## nuoN (NADH-quinone oxidoreductase subunit N), Escherichia coli

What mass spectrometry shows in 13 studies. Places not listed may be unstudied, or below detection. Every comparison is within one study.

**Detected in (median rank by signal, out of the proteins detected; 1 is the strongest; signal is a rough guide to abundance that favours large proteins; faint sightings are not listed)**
* cultured cells — rank 870 of 2200 (11 studies, middle half 710 to 1200)
* cultured cells (Escherichia coli with Piromyces finnis) — rank 960 of 1600 (1 study)
* biofilm — rank 1400 of 2400 (1 study)

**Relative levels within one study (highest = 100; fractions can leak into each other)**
* fractions of cultured cells: membrane vesicles, gradient fraction 4 100, membrane vesicles, gradient fraction 3 89, membrane vesicles, gradient fraction 5 77, membrane vesicles, gradient fraction 2 62, down to membrane vesicles 23

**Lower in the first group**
* CP4-57 prophage deletion vs wild type, mid-log in LB, in Escherichia coli MG1655 cultures: 2-fold (n=3)
* nitroxoline-resistant mutant M1 vs wild type, in Escherichia coli ATCC 25922 grown to early stationary phase in Mueller-Hinton broth: 2.5-fold (n=4)
* nitroxoline-resistant mutant M7 vs wild type, in Escherichia coli ATCC 25922 grown to early stationary phase in Mueller-Hinton broth: 2.1-fold (n=4)
* tolC ybjP double deletion vs wild type, stationary phase, in Escherichia coli BW25113 cells grown in Mueller Hinton broth, stationary phase: 1.6-fold (n=3)